## CAT2 Carnitine O-acetyltransferase, mitochondrial, Candida albicans

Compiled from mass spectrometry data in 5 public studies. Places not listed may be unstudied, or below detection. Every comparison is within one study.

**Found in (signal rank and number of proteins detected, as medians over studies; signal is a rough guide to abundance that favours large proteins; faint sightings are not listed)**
bone marrow-derived macrophages (Mus musculus with Candida albicans)  rank 1000 of 9300 (1 study)
cultured cells  rank 800 of 3600 (3 studies, 340 to 1300)

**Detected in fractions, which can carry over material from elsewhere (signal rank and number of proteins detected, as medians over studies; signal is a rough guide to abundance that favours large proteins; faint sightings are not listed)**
cultured cells, mitochondria  rank 59 of 2000 (1 study)

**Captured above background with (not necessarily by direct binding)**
HA-Gid4 pull-down vs control strain, before copper stress — anti-HA pull-downs from Candida albicans cells — 180x (n=3)
HA-Gid4 pull-down vs control strain, 15 min copper stress — anti-HA pull-downs from Candida albicans cells — 110x (n=3)
Gid8-3HA pull-down vs untagged strain, no copper — anti-HA pull-downs from Candida albicans cells — 39x (n=3)